== Danio rerio zgc:162544 – Sulfurtransferase ==

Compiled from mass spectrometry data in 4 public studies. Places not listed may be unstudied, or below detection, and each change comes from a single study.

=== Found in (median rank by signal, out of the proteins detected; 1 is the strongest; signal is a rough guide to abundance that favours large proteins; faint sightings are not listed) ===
- eye: #960 of 2700 (1 study)
- heart: #640 of 1200 (1 study)
- larval trunk: #3000 of 5700 (1 study)

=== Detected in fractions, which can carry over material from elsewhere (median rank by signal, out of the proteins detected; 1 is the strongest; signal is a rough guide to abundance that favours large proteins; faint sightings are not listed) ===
- skeletal muscle, mitochondria: #220 of 1100 (1 study)